## APZ42_015456 Zinc carboxypeptidase A 1, Daphnia magna

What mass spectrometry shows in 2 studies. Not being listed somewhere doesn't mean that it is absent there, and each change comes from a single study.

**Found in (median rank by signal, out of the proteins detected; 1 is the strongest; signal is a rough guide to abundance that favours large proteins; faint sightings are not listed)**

gut — rank 520 of 5000 (1 study)
whole body — rank 950 of 4400 (1 study)
whole organism — rank 940 of 2300 (1 study)